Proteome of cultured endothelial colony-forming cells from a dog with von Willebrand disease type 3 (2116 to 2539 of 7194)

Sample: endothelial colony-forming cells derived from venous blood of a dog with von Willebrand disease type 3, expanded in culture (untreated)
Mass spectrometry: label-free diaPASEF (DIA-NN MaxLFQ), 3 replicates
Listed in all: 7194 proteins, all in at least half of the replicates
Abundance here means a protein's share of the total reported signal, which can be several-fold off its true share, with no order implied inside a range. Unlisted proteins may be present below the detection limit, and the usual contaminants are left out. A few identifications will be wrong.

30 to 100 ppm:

| gene | name |
| --- | --- |
| A0A8C0MZR0 | Trans-golgi network protein 2 |
| A0A8C0NSD1 | LRR binding FLII interacting protein 1 |
| A0A8C0P3W8 | Ferritin |
| A0A8C0PH65 | Carbonyl reductase |
| A0A8C0Q778 | DNA replication licensing factor MCM3 |
| A0A8C0YSM3 | Mitotic deacetylase associated SANT domain protein |
| A0A8C0YYZ5 | Protein phosphatase 1 regulatory subunit 18 |
| ABHD14B | Putative protein-lysine deacylase ABHD14B |
| ABI1 | Abl interactor 1 |
| ACAA1 | Acetyl-CoA acyltransferase 1 |
| ACAP2 | Arf-GAP with coiled-coil, ANK repeat and PH domain-containing protein |
| ACP3 | acid phosphatase |
| ACSS1 | Acetyl-coenzyme A synthetase |
| ACTR10 | Actin-related protein 10 |
| ADAM9 | ADAM metallopeptidase domain 9 |
| ADD1 | Alpha-adducin |
| ADD3 | Adducin 3 |
| ADK | Adenosine kinase |
| AGPS | Alkylglycerone-phosphate synthase |
| AK3 | GTP:AMP phosphotransferase AK3, mitochondrial |
| AKT1 | RAC-alpha serine/threonine-protein kinase |
| ANKFY1 | Rabankyrin-5 |
| ANKRD27 | Ankyrin repeat domain-containing protein 27 |
| AP1G2 | AP-1 complex subunit gamma |
| AP3B1 | AP-3 complex subunit beta |
| AP3M1 | Adaptor related protein complex 3 subunit mu 1 |
| APEH | Acylamino-acid-releasing enzyme |
| APMAP | Adipocyte plasma membrane-associated protein |
| APPL1 | DCC-interacting protein 13-alpha |
| ARB2A | ARB2 cotranscriptional regulator A |
| ARFGAP1 | ADP-ribosylation factor GTPase-activating protein 1 |
| ARFGAP2 | ADP-ribosylation factor GTPase-activating protein 2 |
| ARHGAP1 | Rho GTPase activating protein 1 |
| ARHGAP12 | Rho GTPase-activating protein 12 |
| ARID5B | AT-rich interactive domain-containing protein 5B |
| ARL6IP6 | ARF like GTPase 6 interacting protein 6 |
| ARMC1 | Armadillo repeat-containing protein 1 |
| ASCC3 | Activating signal cointegrator 1 complex subunit 3 |
| ATRX | Transcriptional regulator ATRX |
| BABAM2 | BRISC and BRCA1-A complex member 2 |
| BAG1 | BAG family molecular chaperone regulator 1 |
| BAG6 | Large proline-rich protein BAG6 |
| BCAS2 | Pre-mRNA-splicing factor SPF27 |
| BIN1 | Bridging integrator 1 |
| BIRC6 | Baculoviral IAP repeat containing 6 |
| BOD1L1 | Biorientation of chromosomes in cell division 1 like 1 |
| BORCS5 | BLOC-1-related complex subunit 5 |
| BTD | Biotinidase |
| CACNA2D1 | Calcium voltage-gated channel auxiliary subunit alpha2delta 1 |
| CACNA2D2 | Calcium voltage-gated channel auxiliary subunit alpha2delta 2 |
| CAMSAP1 | Calmodulin regulated spectrin associated protein 1 |
| CAPN5 | Calpain-5 |
| CARM1 | Histone-arginine methyltransferase CARM1 |
| CASP3 | Caspase-3 |
| CC2D1A | Coiled-coil and C2 domain-containing protein 1A |
| CCDC134 | Coiled-coil domain containing 134 |
| CCP110 | VPS35 endosomal protein-sorting factor-like |
| CD109 | CD109 antigen |
| CD47 | Leukocyte surface antigen CD47 |
| CD82 | CD82 antigen |
| CDC123 | Translation initiation factor eIF2 assembly protein |
| CDC42BPB | Serine/threonine-protein kinase MRCK beta |
| CDC5L | Cell division cycle 5-like protein |
| CDK13 | Cyclin dependent kinase 13 |
| CDS2 | Phosphatidate cytidylyltransferase |
| CERS2 | sphingosine N-acyltransferase |
| CFDP1 | Craniofacial development protein 1 |
| CHERP | Calcium homeostasis endoplasmic reticulum protein |
| CHMP2A | Charged multivesicular body protein 2A |
| CHMP3 | Charged multivesicular body protein 3 |
| CHMP6 | Charged multivesicular body protein 6 |
| CHORDC1 | Cysteine and histidine-rich domain-containing protein 1 |
| CHP1 | Calcineurin like EF-hand protein 1 |
| CHRNA10 | Nuclear pore complex protein Nup98-Nup96 |
| CHST12 | Carbohydrate sulfotransferase |
| CLIP2 | CAP-Gly domain containing linker protein 2 |
| CLNS1A | Methylosome subunit pICln |
| CLPTM1 | CLPTM1 regulator of GABA type A receptor forward trafficking |
| CLUH | Clustered mitochondria protein homolog |
| COL3A1 | Collagen type III alpha 1 chain |
| COPS6 | COP9 signalosome complex subunit 6 |
| COPS8 | COP9 signalosome complex subunit 8 |
| CPD | Carboxypeptidase D |
| CPSF4 | Cleavage and polyadenylation specificity factor subunit 4 |
| CREB1 | cAMP responsive element binding protein 1 |
| CRELD1 | protein disulfide-isomerase |
| CRIM1 | Cysteine-rich motor neuron 1 protein |
| CSTF2T | RRM domain-containing protein |
| CTBP2 | C-terminal-binding protein 2 |
| CUL1 | Cullin-1 |
| CWF19L1 | CWF19-like protein 1 |
| CYB5R1 | NADH-cytochrome b5 reductase |
| CYBRD1 | Plasma membrane ascorbate-dependent reductase CYBRD1 |
| CYP20A1 | Cytochrome P450 family 20 subfamily A member 1 |
| CZIB | CXXC motif containing zinc binding protein |
| DAP3 | Small ribosomal subunit protein mS29 |
| DCAF6 | DDB1- and CUL4-associated factor 6 |
| DCLK2 | Serine/threonine-protein kinase DCLK2 |
| DCP1A | 5'-(N(7)-methylguanosine 5'-triphospho)-[mRNA] hydrolase |
| DCTN3 | Dynactin subunit 3 |
| DCTN4 | Dynactin subunit 4 |
| DDAH1 | Dimethylarginine dimethylaminohydrolase 1 |
| DDX20 | Probable ATP-dependent RNA helicase DDX20 |
| DDX23 | Probable ATP-dependent RNA helicase DDX23 |
| DDX24 | ATP-dependent RNA helicase |
| DDX27 | Probable ATP-dependent RNA helicase DDX27 |
| DDX55 | ATP-dependent RNA helicase |
| DDX56 | RNA helicase |
| DENND4A | DENN domain containing 4A |
| DENR | Density-regulated protein |
| DERL1 | Derlin |
| DIABLO | Diablo IAP-binding mitochondrial protein |
| DIAPH2 | Protein diaphanous homolog 2 |
| DNAJC10 | DnaJ homolog subfamily C member 10 |
| DNAJC8 | DnaJ homolog subfamily C member 8 |
| DNAJC9 | DnaJ homolog subfamily C member 9 |
| DOCK9 | Dedicator of cytokinesis 9 |
| DPY19L3 | Dpy-19 like C-mannosyltransferase 3 |
| DYNC1LI1 | Dynein light intermediate chain |
| DYNLT3 | Dynein light chain Tctex-type 3 |
| EBNA1BP2 | EBNA1 binding protein 2 |
| EBP | EBP cholestenol delta-isomerase |
| ECHDC3 | Enoyl-CoA hydratase domain-containing protein 3, mitochondrial |
| EEA1 | Early endosome antigen 1 |
| EEF1E1 | Eukaryotic translation elongation factor 1 epsilon-1 |
| EIF2A | Eukaryotic translation initiation factor 2A |
| EIF4EBP1 | Eukaryotic translation initiation factor 4E binding protein 1 |
| EML4 | Echinoderm microtubule-associated protein-like 4 |
| EMP3 | Epithelial membrane protein 3 |
| ERLIN1 | Erlin |
| ETFDH | Electron transfer flavoprotein-ubiquinone oxidoreductase |
| EVI5 | Ecotropic viral integration site 5 |
| EXOC6B | Exocyst complex component |
| FADS3 | Fatty acid desaturase 3 |
| FAF2 | FAS-associated factor 2 |
| FAM114A1 | Family with sequence similarity 114 member A1 |
| FAM120B | Constitutive coactivator of peroxisome proliferator-activated receptor gamma |
| FAM171A1 | Family with sequence similarity 171 member A1 |
| FAM98B | Family with sequence similarity 98 member B |
| FARSA | Phenylalanine--tRNA ligase alpha subunit |
| FASTKD2 | FAST kinase domains 2 |
| FBXO7 | F-box only protein 7 |
| FDFT1 | Squalene synthase |
| FDPS | Farnesyl pyrophosphate synthase |
| FERRY3 | FERRY endosomal RAB5 effector complex subunit 3 |
| FKBP5 | peptidylprolyl isomerase |
| FNBP1 | Formin binding protein 1 |
| FSTL1 | Follistatin-related protein 1 |
| FYCO1 | FYVE and coiled-coil domain-containing protein 1 |
| GAA | Lysosomal alpha-glucosidase |
| GALNS | N-acetylgalactosamine-6-sulfatase |
| GAPVD1 | GTPase-activating protein and VPS9 domain-containing protein 1 |
| GBA2 | Non-lysosomal glucosylceramidase |
| GCC1 | GRIP and coiled-coil domain-containing protein 1 |
| GFM1 | Elongation factor G, mitochondrial |
| GFUS | GDP-L-fucose synthase |
| GID8 | GID complex subunit 8 homolog |
| GLIPR1 | GLI pathosis related 1 |
| GLTP | Glycolipid transfer protein |
| GLYR1 | Cytokine-like nuclear factor N-PAC |
| GMPPA | Mannose-1-phosphate guanylyltransferase regulatory subunit alpha |
| GNAI3 | G protein subunit alpha i3 |
| GNG11 | Guanine nucleotide-binding protein subunit gamma |
| GNPDA2 | Glucosamine-6-phosphate isomerase |
| GOLGA3 | Golgin A3 |
| GON7 | GON7 subunit of KEOPS complex |
| GPC1 | Glypican-1 |
| GPS1 | COP9 signalosome complex subunit 1 |
| GPX4 | Glutathione peroxidase |
| GRB2 | Growth factor receptor-bound protein 2 |
| GSK3B | Glycogen synthase kinase-3 beta |
| HACD2 | Very-long-chain (3R)-3-hydroxyacyl-CoA dehydratase |
| HDAC1 | Histone deacetylase |
| HDAC2 | Histone deacetylase |
| HEATR1 | HEAT repeat-containing protein 1 |
| HEG1 | Protein HEG homolog 1 |
| HELZ2 | 3'-5' exoribonuclease HELZ2 |
| HGFAC | HGF activator |
| HHEX | Hematopoietically-expressed homeobox protein HHEX |
| HINT2 | Histidine triad nucleotide binding protein 2 |
| HMGN1 | High mobility group nucleosome binding domain 1 |
| HOMER3 | Homer protein homolog 3 |
| HPCAL1 | Hippocalcin-like protein 1 |
| HSD17B11 | Estradiol 17-beta-dehydrogenase 11 |
| HSPA14 | Heat shock 70 kDa protein 14 |
| HSPE1 | MOB-like protein phocein |
| HYAL1 | Hyaluronidase |
| IDH3B | Isocitrate dehydrogenase |
| IKBKG | NF-kappa-B essential modulator |
| IL13RA1 | Interleukin-13 receptor subunit alpha-1 |
| IL6ST | Interleukin-6 receptor subunit beta |
| IRAK4 | Interleukin-1 receptor-associated kinase 4 |
| IST1 | IST1 homolog |
| ISYNA1 | Inositol-3-phosphate synthase 1 |
| IWS1 | Protein IWS1 homolog |
| JCAD | Junctional cadherin 5 associated |
| KANK3 | KN motif and ankyrin repeat domains 3 |
| KDM5A | Lysine-specific demethylase 5A |
| KGD4 | Mitochondrial ribosomal protein S36 |
| KIF13B | Kinesin family member 13B |
| KPNA1 | Importin subunit alpha |
| LAMC1 | Laminin subunit gamma-1 |
| LAMTOR1 | Ragulator complex protein LAMTOR1 |
| LANCL1 | Glutathione S-transferase LANCL1 |
| LCMT1 | Leucine carboxyl methyltransferase 1 |
| LGMN | Legumain |
| LLGL1 | LLGL scribble cell polarity complex component 1 |
| LMO7 | LIM domain 7 |
| LOC100685416 | Spermine synthase |
| LOC100686524 | U1 small nuclear ribonucleoprotein A |
| LOC100686869 | Ras-related protein Rab-13 |
| LOC119863969 | D-3-phosphoglycerate dehydrogenase |
| LOC119864695 | Mitochondrial carnitine/acylcarnitine carrier protein |
| LOC119866208 | Importin subunit alpha |
| LOC119866751 | Cytochrome b-c1 complex subunit 7 |
| LOC119868760 | Thioredoxin domain-containing protein 12 |
| LOC119868892 | Kelch-like protein 7 |
| LOC119870656 | MICOS complex subunit |
| LOC119876190 | small monomeric GTPase |
| LOC119878548 | Protein YIF1 |
| LOC119879140 | Syntaxin-11 |
| LOC477508 | Cytochrome c oxidase subunit |
| LOC606831 | Cell growth-regulating nucleolar protein |
| LOC607049 | Solute carrier family 35 member A4 |
| LOC609402 | Hemoglobin subunit epsilon 1 |
| LPCAT4 | Lysophosphatidylcholine acyltransferase 4 |
| LSM2 | U6 snRNA-associated Sm-like protein LSm2 |
| LSM6 | U6 snRNA-associated Sm-like protein LSm6 |
| LUC7L2 | RNA-binding protein Luc7-like |
| M6PR | Cation-dependent mannose-6-phosphate receptor |
| MAN1A1 | alpha-1,2-Mannosidase |
| MAN2A1 | Alpha-mannosidase |
| MANBA | Beta-mannosidase |
| MAP2K1 | Dual specificity mitogen-activated protein kinase kinase 1 |
| MAP2K6 | mitogen-activated protein kinase kinase |
| MAP4K4 | non-specific serine/threonine protein kinase |
| MAP7D3 | MAP7 domain containing 3 |
| MAPK8IP3 | C-Jun-amino-terminal kinase-interacting protein 3 |
| MAPKAPK3 | non-specific serine/threonine protein kinase |
| MAPRE2 | Microtubule-associated protein RP/EB family member 2 |
| MARS1 | Methionine--tRNA ligase, cytoplasmic |
| MCM5 | DNA replication licensing factor MCM5 |
| MCRIP1 | MAPK regulated corepressor interacting protein 1 |
| ME2 | Malic enzyme |
| ME3 | Malic enzyme |
| MECP2 | Methyl-CpG-binding protein 2 |
| MED14 | Mediator of RNA polymerase II transcription subunit 14 |
| MEMO1 | Protein MEMO1 |
| MESD | LRP chaperone MESD |
| MEX3D | RING-type domain-containing protein |
| MFGE8 | Milk fat globule EGF and factor V/VIII domain containing |
| MGME1 | Mitochondrial genome maintenance exonuclease 1 |
| MICOS13 | MICOS complex subunit MIC13 |
| MMUT | Methylmalonyl-CoA mutase, mitochondrial |
| MOB1B | MOB kinase activator 1B |
| MOGS | Mannosyl-oligosaccharide glucosidase |
| MOV10 | RNA helicase |
| MPDZ | Multiple PDZ domain protein |
| MPST | Sulfurtransferase |
| MRPL42 | Large ribosomal subunit protein mL42 |
| MYCBP2 | E3 ubiquitin-protein ligase MYCBP2 |
| MYO10 | Unconventional myosin-X |
| MYO1D | Unconventional myosin-Id |
| NAA16 | N-alpha-acetyltransferase 16, NatA auxiliary subunit |
| NAA25 | N-alpha-acetyltransferase 25, NatB auxiliary subunit |
| NADK2 | NAD(+) kinase |
| NAE1 | NEDD8-activating enzyme E1 regulatory subunit |
| NBEAL2 | Neurobeachin-like protein 2 |
| NDUFA9 | NADH dehydrogenase [ubiquinone] 1 alpha subcomplex subunit 9, mitochondrial |
| NDUFB8 | NADH dehydrogenase [ubiquinone] 1 beta subcomplex subunit 8, mitochondrial |
| NDUFS2 | NADH dehydrogenase [ubiquinone] iron-sulfur protein 2, mitochondrial |
| NECAP1 | Adaptin ear-binding coat-associated protein 1 |
| NEDD4 | E3 ubiquitin-protein ligase |
| NFYB | Nuclear transcription factor Y subunit beta |
| NHP2 | H/ACA ribonucleoprotein complex subunit 2 |
| NKRF | NF-kappa-B-repressing factor |
| NOP10 | H/ACA ribonucleoprotein complex subunit 3 |
| NOP2 | Nucleolar protein 1 |
| NOS3 | Nitric oxide synthase |
| NQO2 | Ribosyldihydronicotinamide dehydrogenase [quinone] |
| NRDC | Nardilysin |
| NRP1 | Neuropilin |
| NUP107 | Nuclear pore complex protein |
| NUP205 | Nucleoporin 205 |
| NUP42 | Nucleoporin NUP42 |
| NXN | Nucleoredoxin |
| OPA1 | Dynamin-like GTPase OPA1, mitochondrial |
| ORMDL1 | ORM1-like protein |
| PC | Pyruvate carboxylase |
| PCM1 | Pericentriolar material 1 |
| PDCD10 | Programmed cell death protein 10 |
| PDCD4 | Programmed cell death protein 4 |
| PDF | Peptide deformylase |
| PDK4 | Protein-serine/threonine kinase |
| PEPD | Xaa-Pro dipeptidase |
| PFN2 | Profilin |
| PGM5 | Phosphoglucomutase 5 |
| PHC2 | Polyhomeotic homolog 2 |
| PHLDB1 | Pleckstrin homology-like domain family B member 1 |
| PITPNM2 | Phosphatidylinositol transfer protein membrane associated 2 |
| PKN2 | Serine/threonine-protein kinase N2 |
| PLEKHO2 | Pleckstrin homology domain containing O2 |
| PMM2 | Phosphomannomutase |
| PMPCA | Mitochondrial-processing peptidase subunit alpha |
| POGLUT3 | Protein O-glucosyltransferase 3 |
| POMGNT1 | Protein O-linked-mannose beta-1,2-N-acetylglucosaminyltransferase |
| PPIC | Peptidyl-prolyl cis-trans isomerase |
| PPIH | Peptidyl-prolyl cis-trans isomerase |
| PPM1B | Protein phosphatase 1B |
| PPME1 | Protein phosphatase methylesterase 1 |
| PPP1R10 | Serine/threonine-protein phosphatase 1 regulatory subunit 10 |
| PPP4R3A | SMEK homolog 1 |
| PPP6R1 | Protein phosphatase 6 regulatory subunit 1 |
| PRKAG1 | 5'-AMP-activated protein kinase subunit gamma-1 |
| PRMT5 | Protein arginine N-methyltransferase 5 |
| PRPF6 | Pre-mRNA-processing factor 6 |
| PRRC2A | Proline rich coiled-coil 2A |
| PRRC2C | Proline rich coiled-coil 2C |
| PSEN1 | Presenilin |
| PTPN1 | Tyrosine-protein phosphatase non-receptor type |
| PTPN11 | Tyrosine-protein phosphatase non-receptor type |
| PTPN12 | protein-tyrosine-phosphatase |
| PVR | Ig-like domain-containing protein |
| PYCR2 | Pyrroline-5-carboxylate reductase |
| RAD50 | DNA repair protein RAD50 |
| RAF1 | RAF proto-oncogene serine/threonine-protein kinase |
| RALBP1 | RalA-binding protein 1 |
| RALGAPB | Ral GTPase-activating protein subunit beta |
| RB1CC1 | RB1-inducible coiled-coil protein 1 |
| RBM5 | RNA-binding protein 5 |
| RBPMS | RNA binding protein, mRNA processing factor |
| RDH11 | NADP-retinol dehydrogenase |
| RERE | Arginine-glutamic acid dipeptide repeats protein |
| RINT1 | RAD50-interacting protein 1 |
| RIOX2 | Bifunctional lysine-specific demethylase and histidyl-hydroxylase |
| RPIA | Ribose-5-phosphate isomerase |
| RPRD1B | Regulation of nuclear pre-mRNA domain-containing protein |
| RPS6KB1 | Ribosomal protein S6 kinase |
| S1PR1 | Sphingosine 1-phosphate receptor 1 |
| SAP18 | Histone deacetylase complex subunit SAP18 |
| SCAF4 | SR-related CTD associated factor 4 |
| SCAMP3 | Secretory carrier-associated membrane protein |
| SDHC | Succinate dehydrogenase cytochrome b560 subunit, mitochondrial |
| SF3B4 | Splicing factor 3B subunit 4 |
| SFXN2 | Sidoreflexin |
| SIN3A | Paired amphipathic helix protein Sin3a |
| SLC12A2 | Solute carrier family 12 member 2 |
| SLC16A3 | Solute carrier family 16 member 3 |
| SLC25A1 | Tricarboxylate transport protein, mitochondrial |
| SLC30A6 | Zinc transporter 6 |
| SLC3A2 | Solute carrier family 3 member 2 |
| SMARCB1 | SWI/SNF-related matrix-associated actin-dependent regulator of chromatin subfamily B member 1 |
| SMC2 | Structural maintenance of chromosomes protein |
| SMPD4 | Sphingomyelin phosphodiesterase 4 |
| SNAP29 | Synaptosomal-associated protein 29 |
| SNX1 | Sorting nexin-1 |
| SNX12 | Sorting nexin 12 |
| SNX4 | Sorting nexin-4 |
| SNX5 | Sorting nexin |
| SOHLH2 | Spermatogenesis- and oogenesis-specific basic helix-loop-helix-containing protein 2 |
| SPR | Sepiapterin reductase |
| SRFBP1 | Serum response factor-binding protein 1 |
| SRSF11 | Serine and arginine rich splicing factor 11 |
| SRSF4 | RRM domain-containing protein |
| SRSF5 | Serine/arginine-rich splicing factor 5 |
| SSBP1 | Single-stranded DNA-binding protein |
| SSH3 | protein-serine/threonine phosphatase |
| SSRP1 | FACT complex subunit SSRP1 |
| STAM | Signal transducing adaptor molecule |
| STAMBP | STAM-binding protein |
| STIM1 | Stromal interaction molecule 1 |
| STOML2 | Stomatin-like protein 2, mitochondrial |
| STRN | Striatin |
| STT3B | Dolichyl-diphosphooligosaccharide--protein glycosyltransferase subunit STT3B |
| STXBP1 | Syntaxin-binding protein 1 |
| TAPT1 | Transmembrane anterior posterior transformation 1 |
| TATDN1 | Deoxyribonuclease TATDN1 |
| TBC1D24 | TBC1 domain family member 24 |
| TCAF2 | TRPM8 channel associated factor 2 |
| TECR | Very-long-chain enoyl-CoA reductase |
| THUMPD1 | THUMP domain-containing protein 1 |
| TIE1 | Tyrosine-protein kinase receptor Tie-1 |
| TIMM50 | Mitochondrial import inner membrane translocase subunit TIM50 |
| TIMM9 | Mitochondrial import inner membrane translocase subunit |
| TMBIM1 | Transmembrane BAX inhibitor motif containing 1 |
| TMF1 | TATA element modulatory factor 1 |
| TNKS1BP1 | Tankyrase 1 binding protein 1 |
| TOX4 | TOX high mobility group box family member 4 |
| TPBG | Trophoblast glycoprotein |
| TRABD | TraB domain containing |
| TRIM56 | E3 ubiquitin-protein ligase TRIM56 |
| TRMT1 | tRNA (guanine(26)-N(2))-dimethyltransferase |
| TRMT2A | tRNA (uracil-5-)-methyltransferase homolog A |
| TUBG1 | Tubulin gamma chain |
| TWF2 | Twinfilin actin binding protein 2 |
| UBA6 | Ubiquitin-like modifier-activating enzyme 6 |
| UFL1 | E3 UFM1-protein ligase 1 |
| UGP2 | UTP--glucose-1-phosphate uridylyltransferase |
| UHRF1 | E3 ubiquitin-protein ligase UHRF |
| UQCR10 | Complex III subunit 9 |
| USP25 | Ubiquitin carboxyl-terminal hydrolase 25 |
| UTP20 | UTP20 small subunit processome component |
| VAMP5 | Vesicle-associated membrane protein 5 |
| VAMP8 | Vesicle-associated membrane protein 8 |
| VCAM1 | Vascular cell adhesion protein 1 |
| VIRMA | Vir like m6A methyltransferase associated |
| VTA1 | Vacuolar protein sorting-associated protein VTA1 homolog |
| WASHC4 | WASH complex subunit 4 |
| WASHC5 | WASH complex subunit 5 |
| WDR11 | WD repeat-containing protein 11 |
| XRCC5 | X-ray repair cross-complementing protein 5 |
| XRCC6 | X-ray repair cross-complementing protein 6 |
| XYLB | Xylulose kinase |
| YIPF5 | Protein YIPF |
| YJU2 | Splicing factor YJU2 |
| YTHDF2 | YTH domain-containing family protein |
| ZC3H14 | Zinc finger CCCH domain-containing protein 14 |
| ZC3H15 | Zinc finger CCCH domain-containing protein 15 |
| ZEB2 | Zinc finger E-box-binding homeobox 2 |
| ZMIZ1 | Zinc finger MIZ-type containing 1 |
| ZMYM4 | Zinc finger MYM-type containing 4 |
| ZNF207 | Zinc finger protein 207 |
| ZNRD2 | Zinc ribbon domain containing 2 |
| ZW10 | Centromere/kinetochore protein zw10 homolog |